Mus musculus Znf330 (Zinc finger protein 330)

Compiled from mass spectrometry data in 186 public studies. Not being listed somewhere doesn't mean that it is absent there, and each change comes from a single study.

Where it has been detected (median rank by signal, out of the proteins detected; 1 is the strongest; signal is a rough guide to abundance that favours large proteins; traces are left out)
  NSC-34 cells — rank 1100 of 6300 (1 study)
  MH22a cells — rank 1600 of 6300 (1 study)
  E0771 cells — rank 1800 of 6000 (1 study)
  lymph node T cells — rank 2000 of 7000 (1 study)
  ML-1 cells — rank 2200 of 7000 (1 study)
  N9 microglia — rank 2100 of 6300 (1 study)
  pancreatic cancer organoids — rank 1900 of 5100 (1 study)
  retinal progenitor cells — rank 1900 of 4700 (1 study)
  MIN6 cells — rank 1500 of 3000 (1 study)
  cortical astrocytes — rank 2300 of 6500 (1 study)
  reticulocytes — rank 1400 of 2500 (1 study)
  pancreatic islets — rank 2600 of 7200 (4 studies, 2200 to 4100)
  posterior presomitic mesoderm — rank 2600 of 7400 (1 study)
  immortalized bone marrow-derived macrophages — rank 2300 of 5700 (2 studies, 1600 to 3000)
  mIMCD-3 cells — rank 2200 of 4700 (1 study)
  anterior presomitic mesoderm — rank 2900 of 7500 (1 study)
  IMG microglial cells — rank 3000 of 7700 (2 studies, 2700 to 3300)
  cancer-associated fibroblasts — rank 2600 of 5500 (1 study)
  somites — rank 3000 of 7500 (1 study)
  sublingual gland — rank 2200 of 3900 (1 study)
  BV-2 cells — rank 2700 of 6200 (3 studies, 2600 to 4000)
  CGR8 cells — rank 2800 of 6000 (1 study)
  small cell lung cancer cells — rank 2700 of 5700 (1 study)
  embryonic fibroblasts — rank 3000 of 6800 (13 studies, middle half 2600 to 3800)
  submandibular gland — rank 2200 of 3900 (1 study)
  NCU10K cells — rank 2200 of 3600 (1 study)
  CD4+ T cells — rank 3100 of 7100 (6 studies, 2600 to 4000)
  activated splenocytes — rank 2600 of 5000 (1 study)
  Th2 cells — rank 3100 of 7200 (2 studies, 2800 to 3500)
  thalamus — rank 3600 of 8800 (1 study)
  spinal cord stem cell cultures — rank 2700 of 4900 (1 study)
  Ba/F3 cells — rank 2500 of 4300 (2 studies, 2000 to 3000)
  pancreas — rank 3400 of 7400 (2 studies, 3100 to 3700)
  fibroblasts — rank 3500 of 7900 (1 study)
  T cells — rank 3300 of 6800 (2 studies, 2500 to 4100)
  skin fibroblasts — rank 2900 of 5400 (1 study)
  bone marrow inflammatory monocytes — rank 3300 of 6700 (1 study)
  B16 cells — rank 3000 of 5600 (1 study)
  embryonic stem cells — rank 2800 of 4900 (16 studies, middle half 2500 to 3200)
  bone marrow-derived macrophages — rank 3400 of 7000 (4 studies, 2900 to 4800)
  Paneth cells (Mus musculus with Salmonella enterica) — rank 2800 of 4600 (1 study)
  cytotoxic T cells — rank 3400 of 6700 (4 studies, 2400 to 3800)
  hippocampus — rank 2800 of 4300 (4 studies, 2200 to 3000)
  thoracic aorta — rank 3800 of 7900 (1 study)
  blood progenitor cells — rank 3800 of 8300 (1 study)
  embryonic cerebral cortex — rank 3100 of 5300 (1 study)
  glomerulus — rank 3400 of 6300 (1 study)
  mast cells — rank 3500 of 6600 (1 study)
  CD8+ T cells — rank 3700 of 7100 (8 studies, middle half 3100 to 4100)
  primary neurons — rank 4200 of 9200 (1 study)
  MutuDC cells — rank 3600 of 6400 (1 study)
  embryo — rank 3400 of 5700 (1 study)
  NIH-3T3 cells — rank 3700 of 6800 (1 study)
  neocortex — rank 3300 of 5100 (1 study)
  gastruloids — rank 3300 of 5000 (1 study)
  pancreatic epithelial cells — rank 3400 of 5400 (1 study)
  head — rank 3500 of 5800 (1 study)
  Paneth cells — rank 3100 of 4600 (1 study)
  Neuro-2a cells — rank 4000 of 7200 (2 studies, 3600 to 4400)
  lung fibroblasts — rank 3900 of 7100 (1 study)
  kidney glomerulus — rank 4400 of 8800 (1 study)
  liver — rank 3800 of 6500 (20 studies, middle half 3300 to 4200)
  cerebral cortex — rank 3900 of 6800 (3 studies, 3900 to 5000)
  B cells — rank 4100 of 7500 (1 study)
  pluripotent stem cells — rank 4000 of 7000 (1 study)
  RAW264.7 cells — rank 3600 of 5700 (2 studies, 3600 to 3700)
  dorsal root ganglion — rank 4200 of 7600 (2 studies, 3600 to 4800)
  pericytes — rank 3400 of 5000 (1 study)
  AML cells — rank 3600 of 5600 (1 study)
  LLC cells — rank 3600 of 5500 (1 study)
  primary myoblasts — rank 3700 of 6000 (1 study)
  cortical neurons (Mus musculus with West Nile virus) — rank 3400 of 4800 (1 study)
  Hepa 1-6 cells — rank 4300 of 7800 (1 study)
  cortical neurons — rank 4300 of 7700 (2 studies, 3900 to 4700)
  podocytes — rank 4200 of 7400 (1 study)
  cardiomyocytes — rank 3700 of 5500 (1 study)
  striatum — rank 4400 of 7800 (3 studies, 2500 to 5800)
  colon epithelial cells — rank 4200 of 7300 (2 studies, 3900 to 4500)
  heart — rank 3700 of 5400 (2 studies, 3400 to 4000)
  peritoneal macrophages — rank 4200 of 6800 (1 study)
  prefrontal cortex — rank 4000 of 6200 (3 studies, 2900 to 4200)
  hematopoietic progenitor cells — rank 4200 of 6600 (1 study)
  muscle stem cells — rank 4400 of 6900 (1 study)
  J774A.1 cells — rank 4100 of 5900 (1 study)
  hypothalamus — rank 4200 of 6000 (1 study)
  pancreatic cancer cells — rank 4600 of 7100 (1 study)
  testis — rank 5100 of 8600 (3 studies, 2400 to 6000)
  B16-F10 cells — rank 4700 of 7400 (1 study)
  hepatoma cells — rank 5100 of 8600 (1 study)
  brain — rank 4500 of 6700 (7 studies, 2200 to 5800)
  stomach — rank 5000 of 7700 (1 study)
  spleen — rank 5200 of 7900 (2 studies, 4900 to 5500)
  intestine — rank 5300 of 8000 (1 study)
  kidney — rank 5500 of 7900 (5 studies, 3700 to 6700)
  hippocampal neurons — rank 5600 of 8000 (1 study)

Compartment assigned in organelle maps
  cytoplasm (UniProt gives nucleus and nucleolus) — liver

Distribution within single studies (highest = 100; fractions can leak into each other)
  BV-2 cells 100, microglia 15, cultured microglia 15
  septum 100, striatum 97, tectum 92, hippocampus 84, down to cerebellum 47

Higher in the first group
  LPS + IL-4 stimulation vs naive, in primary B cells from mouse lymph nodes, activated in culture: 14× (n=3)
  LPS and IL-4 (24 h) vs naive, in CD19+ B cells sorted from lymph nodes of adult C57BL/6 mice: 2.2× (n=3)
  anti-CD40 (40 h) vs naive, in B cells purified from lymph nodes of adult C57BL/6 mice: 2.5× (n=3)
  anti-CD40 + IL-4 (40 h) vs naive, in B cells purified from lymph nodes of adult C57BL/6 mice: 4.2× (n=3)
  anti-IgM (40 h) vs naive, in B cells purified from lymph nodes of adult C57BL/6 mice: 2.4× (n=3)
  anti-IgM + anti-CD40 (40 h) vs naive, in B cells purified from lymph nodes of adult C57BL/6 mice: 3× (n=3); this study has 2 more such comparisons
  CD3/CD28 activation for 48 h vs non-stimulated, empty vector, in primary CD4+ T cells from mice transduced with an empty vector: 1.8× (n=4)
  CD3/CD28 stimulation for 48 h vs not stimulated, Foxk1 knockout, in CD8+ T cells from wild-type mice: 3.7× (n=4)
  ZNG1 mutant vs wild type, both with Beng50, in cultured mouse cells with mutant ZNG1 vs cultured mouse cells with wild-type ZNG1: 2.9× (n=4)
  day 3 vs day 0 of reprogramming, wild-type, in mouse embryonic fibroblasts and early iPSC colonies during reprogramming with Yamanaka factors: 1.7× (n=3)
  day 3 vs day 0 of reprogramming, CYLD-deficient, in mouse embryonic fibroblasts and early iPSC colonies during reprogramming with Yamanaka factors: 1.7× (n=3)
  LPS (6 h) vs untreated, in immortalized mouse macrophages (wild type): 4.3× (n=3)
  LPS (24 h) vs untreated, in immortalized mouse macrophages (wild type): 4.5× (n=3)
  hepatocyte Tsc1 knockout with RagA GTP vs wild type, in livers of adult female mice after 24 h fasting: 1.4× (n=4)
  bleomycin-induced fibrosis at day 28 vs healthy day 0, in lung tissue of mice: 1.8× (n=4)
  low arginine vs normal arginine medium, both with DMSO, in mouse MBEC4 brain microvascular endothelial cells: 1.7× (n=3)

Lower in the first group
  Myc knockout vs control, in splenic follicular B cells from mice, sorted and activated in culture with anti-IgM and IL-4 for 24 h: 2.4× (n=3)
  midostaurin (100 nM, 24 h) vs untreated, in subcellular fractions of mouse Ba/F3 cells expressing FLT3-ITD in the juxtamembrane domain: 2.2× (n=3)
  PD184352 (2 uM) vs no inhibitor, both GP33-stimulated for 24 h, in CD8 T cells sorted from lymph nodes of P14 TCR-transgenic mice after in vitro peptide stimulation: 1.7× (n=3)
  Ant2 knockout vs wild type, in CD8 T cells from spleen of mice: quantified only in Wild type (n=5)
  NPLC0393 vs no NPLC0393, both with CCl4, in liver of male C57BL/6 mice: 1.3× (n=3)
  osmotic stress (sucrose 450 mosm/L, 24 h) vs control medium, both mock transfected, in mouse embryonic fibroblast (MEF) cells: 2.9× (n=5)
  24 h 2D culture of primary hepatocytes vs whole liver, in primary hepatocytes isolated from liver of adult male C57BL/6NTac mice and 2D-cultured vs liver of adult male C57BL/6NTac mice: quantified only in Liver (n=8)

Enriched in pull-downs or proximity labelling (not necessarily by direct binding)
  hydroxylamine-treated vs no-hydroxylamine control, untreated cells, in acyl-biotin exchange pull-downs from immortalized mouse bone marrow-derived macrophages: 4.6× (n=3)
  hydroxylamine-treated vs no-hydroxylamine control, LPS-stimulated cells, in acyl-biotin exchange pull-downs from immortalized mouse bone marrow-derived macrophages: 3.8× (n=3)
  Anxa1-Cre APEX2 pull-down vs Cre-negative control, Lrrk2 G2019S vehicle, in streptavidin pull-downs of APEX2-biotinylated proteins from the striatum of adult mice with Anxa1-Cre-targeted dopamine axons: quantified only in G2019S vehicle (n=3)

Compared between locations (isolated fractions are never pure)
  cerebellum vs frontal cortex, in Mus musculus: 1.6× lower (n=8)
  kidney vs liver, ZT4, in Mus musculus nuclear extract: 1.7× higher (n=3)
  lung vs liver, ZT7, in Mus musculus nuclear extract: 2.9× lower (n=3)

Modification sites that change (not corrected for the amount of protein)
  Y249 phosphotyrosine (Q922H9): Fgfr2 lacking exon 18 vs full-length Fgfr2, in mouse NMuMG mammary epithelial cells stably expressing the indicated construct: 2.1× higher (n=3)
  Y252 phosphotyrosine (Q922H9): Fgfr2 lacking exon 18 vs full-length Fgfr2, in mouse NMuMG mammary epithelial cells stably expressing the indicated construct: 1.7× higher (n=3)
  Y308 phosphotyrosine (Q922H9): Fgfr2 lacking exon 18 vs full-length Fgfr2, in mouse NMuMG mammary epithelial cells stably expressing the indicated construct: 2× higher (n=3)